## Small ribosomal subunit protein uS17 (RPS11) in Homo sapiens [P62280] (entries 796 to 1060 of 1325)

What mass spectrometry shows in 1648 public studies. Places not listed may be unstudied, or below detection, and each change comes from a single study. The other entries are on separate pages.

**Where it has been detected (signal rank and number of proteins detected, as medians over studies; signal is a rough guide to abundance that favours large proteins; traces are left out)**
glomerulus: rank 610 of 1600 (6 studies, 190 to 730)
OCI-Ly1 cells: rank 1400 of 7900 (1 study)
gastric tumor stroma: rank 610 of 1500 (1 study)
middle temporal gyrus: rank 880 of 3200 (1 study)
HFFF-TERT fibroblasts (Homo sapiens with human cytomegalovirus): rank 1200 of 5800 (1 study)
CA1 region of hippocampus: rank 1100 of 5300 (1 study)
urothelial tumoroids: rank 960 of 3800 (1 study)
spinal cord: rank 450 of 820 (1 study)
pancreatic tumor stroma: rank 690 of 1900 (1 study)
kidney tubules: rank 1100 of 5000 (1 study)
HCA2 fibroblasts: rank 700 of 2000 (1 study)
semen: rank 680 of 1800 (1 study)
subplate: rank 460 of 830 (1 study)
olfactory bulb: rank 940 of 3300 (1 study)
saliva (microbial community with Homo sapiens): rank 550 of 1100 (1 study)
visceral adipose tissue: rank 810 of 2400 (2 studies, 730 to 880)
meningioma: rank 770 of 2100 (1 study)
urinary bladder: rank 1100 of 4600 (1 study)
myospheres: rank 830 of 2500 (1 study)
lens: rank 510 of 880 (2 studies, 460 to 550)
Hs68 cells: rank 580 of 1200 (1 study)
testis: rank 1100 of 3900 (2 studies, 760 to 1400)
entorhinal cortex: rank 1200 of 4800 (1 study)
upper respiratory tract swabs (Homo sapiens with Severe acute respiratory syndrome coronavirus 2): rank 620 of 1200 (1 study)
substantia nigra: rank 1300 of 5000 (2 studies, 1200 to 1400)
trigeminal ganglion: rank 870 of 2300 (1 study)
colon submucosa/wall: rank 1000 of 3000 (1 study)
coronary artery: rank 550 of 880 (1 study)
CD8+ T cell clones: rank 980 of 2800 (1 study)
left ventricle: rank 1300 of 5000 (5 studies, 810 to 2300)
pleura: rank 1400 of 5500 (1 study)
temporal cortex: rank 1300 of 4800 (2 studies, 1100 to 1500)
ocular surface: rank 750 of 1600 (1 study)
iris: rank 1000 of 2800 (1 study)
bronchoalveolar lavage fluid: rank 1100 of 3300 (2 studies, 850 to 1300)
hippocampus: rank 1200 of 4100 (4 studies, 950 to 1400)
left ventricle myocardium: rank 1000 of 2800 (1 study)
perirhinal cortex: rank 1300 of 4900 (1 study)
NCI-H929 cells: rank 1800 of 8500 (1 study)
parietal cortex: rank 1200 of 3700 (1 study)
ileal surface epithelium: rank 640 of 1100 (1 study)
MRC-5 cells (Homo sapiens with Simian adenovirus Y25 with Severe acute respiratory syndrome coronavirus 2): rank 1500 of 5900 (1 study)
follicular fluid: rank 630 of 980 (1 study)
neutrophils: rank 1100 of 3000 (4 studies, 480 to 1300)
gingiva: rank 760 of 1400 (1 study)
naive pluripotent stem cells: rank 1300 of 4300 (1 study)
sural nerve: rank 620 of 920 (1 study)
dorsolateral prefrontal cortex: rank 1100 of 2800 (1 study)
left atrial appendage: rank 960 of 2200 (1 study)
premotor cortex: rank 1300 of 3700 (1 study)
brainstem: rank 1300 of 4000 (1 study)
ABC-1 cells: rank 1200 of 3300 (1 study)
gingival crevicular fluid (Homo sapiens with microbial community): rank 1100 of 2500 (1 study)
adipocytes: rank 1400 of 3700 (2 studies, 820 to 1900)
hepatocyte-like cells: rank 1300 of 3300 (1 study)
placenta: rank 1000 of 2100 (2 studies, 670 to 1400)
skeletal muscle: rank 1100 of 2300 (14 studies, middle half 1000 to 1200)
heart left ventricle: rank 1300 of 3100 (3 studies, 660 to 2000)
Patu-T cells: rank 1200 of 2800 (1 study)
aortic valve: rank 1500 of 3800 (1 study)
skeletal muscle fibers: rank 1100 of 2000 (7 studies, 530 to 1600)
cerebellum: rank 1500 of 3700 (4 studies, 750 to 2100)
blood neutrophils: rank 1500 of 3800 (9 studies, middle half 1100 to 1500)
right atrium: rank 1700 of 5200 (2 studies, 1500 to 1900)
pancreatic cancer cell lines: rank 1400 of 3500 (1 study)
medulla oblongata: rank 1300 of 2900 (1 study)
glioblastoma tumor: rank 1400 of 3100 (1 study)
adipose tissue mast cells: rank 1300 of 3000 (1 study)
dermal interstitial fluid: rank 890 of 1300 (1 study)
right atrial appendage: rank 1600 of 3900 (1 study)
sputum: rank 1200 of 2200 (2 studies, 570 to 1800)
left atrium: rank 1800 of 5300 (1 study)
dermis: rank 1200 of 2300 (3 studies, 390 to 1200)
frontal cortex: rank 1700 of 4100 (3 studies, 720 to 2000)
temporal lobe: rank 1600 of 3800 (1 study)
anus: rank 1300 of 2600 (1 study)
BJ fibroblasts: rank 1300 of 2500 (1 study)
femoral artery: rank 1600 of 3600 (1 study)
blood: rank 1600 of 3400 (1 study)
motor cortex: rank 1500 of 3000 (1 study)
LM2 cells: rank 2500 of 7400 (1 study)
HBLAK cells: rank 1400 of 2400 (1 study)
occipital artery: rank 1900 of 4200 (1 study)
metastatic tumor: rank 1400 of 2100 (1 study)
dental plaque (microbial community with Homo sapiens): rank 1600 of 2500 (1 study)
occipital cortex: rank 2000 of 3800 (1 study)
mitral valve: rank 1800 of 3000 (1 study)
SCC13 cells: rank 2300 of 4400 (1 study)
HFF cells infected with parasites (Toxoplasma gondii with Homo sapiens): rank 2300 of 4000 (1 study)
low-grade serous ovarian cancer cells: rank 2200 of 3400 (1 study)

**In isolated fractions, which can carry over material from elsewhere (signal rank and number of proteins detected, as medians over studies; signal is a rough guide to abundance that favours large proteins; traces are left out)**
UM-UC-3 cells, extracellular matrix: rank 2 of 650 (1 study)
T24 cells, extracellular matrix: rank 9 of 880 (1 study)
J82 cells, extracellular matrix: rank 8 of 430 (1 study)
NCI-H358 tumoroids, extracellular matrix extract: rank 20 of 2500 (1 study)
HEK293F cells, sucrose cushion pellet: rank 20 of 2000 (1 study)
fibroblasts, ribosomes: rank 10 of 400 (1 study)
Huh7 cells, polysomes (Homo sapiens with Dengue virus): rank 15 of 880 (1 study)
BEL-1 cells, cell surface: rank 25 of 2300 (1 study)
Expi293F cells, ribosomes: rank 12 of 410 (1 study)
HEK293T cells, microsomes: rank 49 of 6400 (1 study)
ARH-77 cells, cell surface: rank 37 of 2500 (1 study)
EBV B lymphoblastoid cells, cell surface: rank 39 of 2700 (1 study)
melanoma cells, 40S ribosomal subunits: rank 16 of 460 (1 study)
L363 cells, cell surface: rank 41 of 3000 (1 study)
Huh7 cells, polysomes: rank 25 of 990 (1 study)
HEK293 cells, polysome fractions 9-10: rank 45 of 2900 (1 study)
HEK293 cells, polysome fractions 11-20: rank 40 of 2300 (1 study)
KOPN-8 cells, cell surface: rank 39 of 2100 (1 study)
AC16 cells, extracellular vesicles: rank 39 of 2000 (1 study)
RS4;11 cells, cell surface: rank 45 of 2600 (1 study)
melanoma cells, 80S monosomes: rank 15 of 250 (1 study)
Huh7 cells, polysomes (Homo sapiens with Poliovirus): rank 32 of 990 (1 study)
REH cells, cell surface: rank 51 of 2300 (1 study)
Huh7 cells, polysomes (Homo sapiens with Zika virus): rank 34 of 960 (1 study)
umbilical vein endothelial cells, mitochondria (Homo sapiens with Acinetobacter baumannii): rank 59 of 2600 (1 study)
HEK293F cells, microsomes: rank 72 of 3500 (1 study)
SEM cells, cell surface: rank 62 of 2400 (1 study)
BV-173 cells, cell surface: rank 64 of 2500 (1 study)
endothelial cells, extracellular vesicles: rank 45 of 1100 (1 study)
melanoma cells, 60S ribosomal subunits: rank 19 of 200 (1 study)
RPMI 8226 cells, cell surface: rank 74 of 2900 (2 studies, 44 to 100)
K562 cells, extracellular vesicles: rank 59 of 1700 (2 studies, 53 to 65)
LoVo cells, extracellular vesicles: rank 65 of 2000 (1 study)
HEK293F cells, cytosol: rank 80 of 2900 (1 study)
RPE-1 cells, cell-derived extracellular matrix: rank 53 of 1200 (1 study)
kidney organoids, extracellular matrix: rank 92 of 3500 (1 study)
HPDE6-C7 cells, cell-derived extracellular matrix: rank 38 of 570 (1 study)
NGP cells, plasma membrane: rank 120 of 5500 (1 study)
monocyte-derived macrophages, cell surface: rank 48 of 890 (1 study)
myeloma plasma cells, cell surface: rank 73 of 2000 (1 study)
TOM-1 cells, cell surface: rank 78 of 2300 (1 study)
NCI-H358 cells in decellularized lung scaffold, extracellular matrix extract (Homo sapiens with Rattus norvegicus): rank 91 of 3000 (1 study)
HEK293F cells, cytoplasm: rank 130 of 5700 (1 study)
SUP-B15 cells, cell surface: rank 85 of 2300 (1 study)
BEAS-2B cells, cytoplasm: rank 110 of 3800 (1 study)
HEK293 cells, Sarkosyl-soluble fraction: rank 100 of 3300 (1 study)
virions (Zaire ebolavirus with Homo sapiens): rank 100 of 3300 (1 study)
myoblasts, membranes: rank 99 of 3000 (1 study)
MDA-MB-231 cells, cytosol: rank 120 of 4200 (1 study)
rhabdomyosarcoma cells, membranes: rank 120 of 4500 (1 study)
CD138+ myeloma plasma cells, cell surface: rank 42 of 510 (1 study)
HEK293T cells, extracellular vesicles: rank 90 of 2300 (4 studies, 49 to 170)
engineered vascular tissue, ECM-enriched extract (guanidine): rank 170 of 7800 (1 study)
U2OS cells, microtubule-enriched residue: rank 100 of 2800 (1 study)
RT4 cells, amyloid fraction: rank 71 of 1300 (1 study)
mammary epithelial cells, ribosomes: rank 59 of 880 (1 study)
MOLM-14 cells, extracellular vesicles: rank 110 of 2800 (1 study)
IMR-90 cells, insoluble fraction: rank 180 of 7300 (1 study)
MDA-MB-231 cells, nucleus: rank 150 of 4600 (1 study)
SW1353 cells, ribosomes: rank 42 of 360 (1 study)
16HBE14o- cells, extracellular vesicles: rank 64 of 830 (1 study)
vascular smooth muscle cells, extracellular vesicles: rank 110 of 2300 (2 studies, 100 to 110)
HIPEC cells, extracellular vesicles (Homo sapiens with Human betaherpesvirus 5): rank 110 of 2300 (1 study)
fetal cortex cerebroids, soluble ECM fraction: rank 120 of 2800 (1 study)
iPSC-derived cardiac fibroblast matrix, decellularized extracellular matrix: rank 180 of 5700 (1 study)
induced pluripotent stem cells, mitochondria-enriched membranes: rank 140 of 3300 (1 study)
A549 cells, nucleus: rank 92 of 1500 (1 study)
BLaER1 cells, chromatin: rank 160 of 4800 (1 study)
16HBE14o- cells, microvesicles: rank 150 of 3800 (1 study)
HT-1197 cells, amyloid fraction: rank 94 of 1500 (1 study)
umbilical vein endothelial cells, mitochondria: rank 140 of 2900 (1 study)
OE21 cells, culture medium: rank 88 of 1200 (1 study)
foreskin fibroblasts, cytoplasm: rank 200 of 5900 (1 study)
HEK293 cells, cytosol: rank 120 of 2200 (2 studies, 110 to 130)
metastatic melanoma tissue, extracellular vesicles: rank 200 of 6000 (1 study)
HUVEC, extracellular vesicles (Homo sapiens with Zika virus): rank 70 of 660 (1 study)
KE-37 cells, centrosomes: rank 150 of 3000 (1 study)
HT-29 cells, extracellular vesicles: rank 130 of 2300 (1 study)
MRC-5 cells, membranes: rank 150 of 2800 (1 study)
iPSC-derived astrocytes, extracellular vesicles (Homo sapiens with JC polyomavirus): rank 170 of 3600 (1 study)
H1299 cells, nuclear inclusions: rank 170 of 3300 (1 study)
liver, microsomes: rank 180 of 3800 (1 study)
AGS cells, extracellular vesicles (Homo sapiens with Helicobacter pylori): rank 120 of 1600 (1 study)
U2OS cells, SDS-insoluble fraction: rank 92 of 1000 (1 study)
AGS cells, extracellular vesicles: rank 110 of 1400 (1 study)
HIPEC cells, extracellular vesicles: rank 140 of 2200 (1 study)
SK-OV-3 cells, extracellular vesicles: rank 100 of 1200 (1 study)
RPE1 cells, DNA-protein cross-links: rank 140 of 2200 (1 study)
coronary artery endothelial cells, nucleus: rank 100 of 1200 (1 study)
MDA-MB-231 cells, membranes: rank 210 of 4300 (1 study)
T128 cells, cell surface: rank 170 of 2800 (1 study)
16HBE14o- cells, microvesicles (Homo sapiens with Mycobacteroides abscessus): rank 220 of 4500 (1 study)
HEK293 cells, extracellular vesicles: rank 90 of 770 (1 study)
Expi293F cells, extracellular vesicles: rank 180 of 2900 (1 study)
RL95-2 cells, extracellular vesicles: rank 130 of 1400 (1 study)
U2OS cells, nucleus: rank 160 of 2300 (2 studies, 130 to 190)
MOLM-13 cells, mitochondria: rank 160 of 2100 (1 study)
C-33 A cells, cytoplasm: rank 160 of 2300 (1 study)
SH-SY5Y cells, plasma membrane: rank 230 of 4600 (1 study)
MDA-MB-231 cells, extracellular vesicles: rank 150 of 1900 (5 studies, 38 to 590)
apoptotic bodies, extracellular vesicles: rank 160 of 2200 (1 study)
breast cancer bone metastatic cells, Dact1 condensates: rank 110 of 1100 (1 study)
lung fibroblasts, extracellular matrix: rank 100 of 850 (1 study)
HCT116 cells, nucleoli: rank 110 of 970 (1 study)
dermal fibroblasts, extracellular matrix: rank 130 of 1400 (1 study)
breast fibroblasts, extracellular vesicles: rank 120 of 1100 (1 study)
HEK293 cells, nucleoplasm: rank 220 of 3700 (2 studies, 140 to 300)
NCCIT cells, membranes: rank 210 of 3400 (1 study)
Capan-2 cells, culture medium: rank 87 of 560 (1 study)
MEG-01 cells, secretome: rank 180 of 2300 (1 study)
AMO-1 cells, cell surface: rank 190 of 2600 (3 studies, 50 to 230)
KU812 cells, RNA-binding proteome: rank 140 of 1400 (1 study)
fibroblasts, mitochondria-enriched membranes: rank 210 of 3100 (1 study)
HEK293 cells, exported nanoparticle-condensate complexes: rank 190 of 2500 (1 study)
trophectoderm stem cells, cell surface: rank 120 of 1000 (1 study)
MCF-7 cells, extracellular vesicles: rank 170 of 2000 (4 studies, 130 to 450)
HCT116 cells, extracellular vesicles: rank 170 of 1800 (1 study)
SiHa cells, cytoplasm: rank 180 of 2200 (1 study)
cerebral cortex, microvessels: rank 310 of 6100 (1 study)
U-87 MG cells, histones: rank 70 of 320 (1 study)
MCF-12F cells, mitochondria: rank 180 of 2100 (1 study)
HUVEC, extracellular matrix deposit: rank 170 of 1700 (1 study)
MM.1S cells, cell surface: rank 220 of 2900 (1 study)
cardiac progenitor cells, extracellular vesicles: rank 120 of 880 (1 study)
U2OS cells, mitochondria-enriched membranes: rank 260 of 3900 (1 study)
HEK293F cells, nucleus: rank 300 of 5100 (1 study)
SH-SY5Y cells, cell surface: rank 200 of 2300 (1 study)
fibroblasts, organelles: rank 350 of 6700 (1 study)
HEK293T cells, FUS droplets: rank 210 of 2400 (1 study)
THP-1 macrophages, lipid droplets: rank 170 of 1600 (1 study)
HEK293T cells, SDS-insoluble fraction: rank 72 of 280 (1 study)
prostate cancer cells, culture medium: rank 260 of 3600 (2 studies, 210 to 310)
fibroblasts, organelles (Homo sapiens with Murine respirovirus): rank 360 of 6700 (1 study)
T47D cells, mitochondria: rank 200 of 2100 (1 study)
brain microvascular endothelial cells, extracellular vesicles (Homo sapiens with Escherichia coli): rank 150 of 1200 (1 study)
SK-BR-3 cells, membranes: rank 230 of 2500 (1 study)
foreskin fibroblasts, nucleus: rank 310 of 4500 (1 study)
kidney organoids, cellular fraction: rank 310 of 4100 (1 study)
colorectal cancer cell lines, culture medium: rank 310 of 4100 (1 study)
iPSC-derived astrocytes, extracellular vesicles: rank 290 of 3600 (1 study)
LAPC-4 cells, extracellular vesicles: rank 360 of 5600 (1 study)
HCT116 cells, membranes: rank 270 of 3100 (2 studies, 190 to 350)
cancer-associated myofibroblasts, culture medium: rank 160 of 1000 (1 study)
Huh7 cells, culture medium: rank 190 of 1400 (1 study)
MIA PaCa-2 cells, membranes: rank 240 of 2300 (1 study)
U937 cells, culture medium: rank 240 of 2100 (1 study)
U2OS cells, chromatin: rank 310 of 3600 (2 studies, 250 to 370)
CD4+ T cells, extracellular vesicles: rank 160 of 1000 (1 study)
BJ fibroblasts, protein aggregates: rank 200 of 1500 (1 study)
cancer-associated fibroblasts, culture medium: rank 340 of 4100 (1 study)
pancreatic stellate cells, culture medium: rank 240 of 2100 (1 study)
IGR37 cells, insoluble secretome fraction: rank 110 of 420 (1 study)
engineered vascular tissue, soluble extract: rank 480 of 8100 (1 study)
PANC-1 cells, extracellular vesicles: rank 270 of 2500 (1 study)
pancreatic cancer cell lines, culture medium: rank 350 of 4100 (1 study)
COLO 205 cells, extracellular vesicles: rank 250 of 2100 (1 study)
lung cancer cell lines, culture medium: rank 350 of 4100 (1 study)
adipocytes, extracellular vesicles: rank 170 of 920 (1 study)
MDA-MB-231 cells, mitochondria: rank 250 of 2100 (1 study)
PC-3 cells, extracellular vesicles: rank 330 of 3600 (1 study)
PNT2 cells, membranes: rank 310 of 3000 (1 study)
THP-1 macrophages, culture medium: rank 190 of 1100 (2 studies, 120 to 260)
substantia nigra, neuromelanin granules: rank 240 of 1800 (1 study)
HaCaT cells, culture medium: rank 210 of 1300 (1 study)
HL-60 cells, SMA-resistant membranes: rank 220 of 1400 (1 study)
PLB-985 cells, extracellular vesicles (Homo sapiens with Aspergillus fumigatus): rank 230 of 1500 (1 study)
DOK cells, migrasomes: rank 280 of 2300 (1 study)
HAP1 cells, mitochondria: rank 320 of 2700 (1 study)
NLF cells, plasma membrane: rank 400 of 4300 (1 study)
PLB-985 cells, extracellular vesicles: rank 240 of 1500 (1 study)
KG-1a cells, SMA-resistant membranes: rank 320 of 2700 (1 study)
HL-60 cells, nucleus: rank 250 of 1600 (2 studies, 120 to 380)
HEK293 cells, culture medium: rank 320 of 2500 (1 study)
Caco-2 cells, extracellular vesicles: rank 260 of 1700 (1 study)
iPSC-derived motor neurons, synaptosomes: rank 370 of 3300 (1 study)